**Brain tissue proteome of wild-type mice carrying a control astrocyte-targeted zinc finger construct (1 to 210 of 2101)**

Brain tissue came from wild-type littermates in a Huntington's disease study and was analysed by label-free proteomics. These mice received a control version of an astrocyte-expressed zinc finger repressor, which is designed not to lower huntingtin. They serve as the baseline for mice given the active astrocyte-targeted construct.

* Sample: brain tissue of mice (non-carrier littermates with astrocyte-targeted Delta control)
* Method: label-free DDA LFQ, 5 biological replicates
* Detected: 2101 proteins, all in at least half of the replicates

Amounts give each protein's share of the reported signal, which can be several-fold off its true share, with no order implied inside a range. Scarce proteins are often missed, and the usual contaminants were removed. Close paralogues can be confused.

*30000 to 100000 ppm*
* Mbp

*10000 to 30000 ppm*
* Actb
* Aldoa
* Ckb
* Gapdh
* Hspa8
* Nefl
* Nefm
* Tpi1
* Tubb4b

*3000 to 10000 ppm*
* Aco2
* Atp1a3
* Atp5f1a
* Atp5f1b
* Atp5f1c
* Atp6v1e1
* Basp1
* Cfl1
* Cnp
* Dld
* Dpysl2
* Eno1
* Eno2
* Glul
* Gpm6a
* H2ax
* H2bc4/H2bc9/H2bc14/…
* Hnrnpa1
* Hnrnpa2b1
* Hnrnpa3
* Hspd1
* Ina
* Ldhb
* Mdh1
* Mdh2
* Oxct1
* Pacsin1
* Pgk1
* Pkm
* Septin5
* Sptan1
* Stxbp1
* Syn1
* Tuba1b
* Ywhab
* Ywhae
* Ywhag
* Ywhaz

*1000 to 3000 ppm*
* Acat1
* Actn1
* Alb
* Aldoc
* Amph
* Anp32a
* Arhgdia
* Atp1a2
* Atp1b1
* Atp5f1d
* Atp5f1e
* Atp5if1
* Atp5pb
* Atp5po
* Atp6v1b2
* Baiap2
* Bin1
* Calr
* Camk2a
* Camk2b
* Cap1
* Ckmt1
* Cltc
* Coro1a
* Cox4i1
* Cox6c
* Crmp1
* Cs
* Csrp1
* Cycs
* Ddah1
* Dlg2
* Dnm1
* Dynll1
* Dynll2
* Eef1a1
* Eef1a2
* Epb41l3
* Erc2
* Fscn1
* Fth1
* Gap43
* Gda
* Gdi1
* Gfap
* Glud1
* Gnao1
* Gnb1
* Gnb2
* Got1
* Got2
* Gpi
* H2az2/H2az1
* Hagh
* Hist2h2aa1/H2ac20
* Hmgb1
* Hnrnpc
* Hnrnph2
* Hnrnpk
* Hsp90aa1
* Hspa5
* Hspa9
* Idh3a
* Ldha
* Lin7a
* Map1a
* Map1b
* Map2
* Map2k1
* Mapt
* Ndufb10
* Ndufs5
* Nefh
* Nme1
* Nptn
* Park7
* Pdha1
* Pdhb
* Pdia3
* Pdxk
* Pgam1
* Plp1
* Ppia
* Ppp3ca
* Ppp3r1
* Prdx1
* Prdx2
* Ptges3
* Pura
* Rbmxl1
* Rpl23a
* Rtn1
* Scrn1
* Sdhb
* Septin11
* Septin3
* Septin7
* Sfpq
* Sh3bgrl3
* Sh3gl2
* Slc1a2
* Slc25a3
* Snap25
* Snca
* Sod2
* Sptbn1
* Stx1b
* Suclg1
* Syn2
* Tagln3
* Thy1
* Tppp
* Tuba1a
* Tuba4a
* Tubb2a
* Tubb3
* Tubb4a
* Tubb5
* Tufm
* Uchl1
* Uqcrc1
* Uqcrc2
* Uqcrfs1
* Vcp
* Vdac1
* Vim
* Ywhah
* Ywhaq

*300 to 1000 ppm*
* Add2
* Ank2
* Atp2b2
* Atp6v1a
* Bcan
* Bsn
* Coro1b
* Dbn1
* Eif5a
* Fabp5
* Fh
* Hnrnpu
* Homer1
* Hspg2
* Kiaa1671
* Matr3
* Mlf2
* Ncam1
* Ncl
* Ndufs1
* Nsf
* Oxr1
* Pfn2
* Ppp1r1b
* Ptprz1
* Rps7
* Scamp1
* Sdha
* Slc25a4
* Srcin1
* Tcp1
* Tkt
* Tpt1
* Vamp2

Myelin basic protein leads the list, followed by chaperones, cytoskeletal proteins and glycolytic enzymes. Neuronal proteins such as neurofilament chains, alpha-internexin, Syn1 and gamma-enolase are abundant.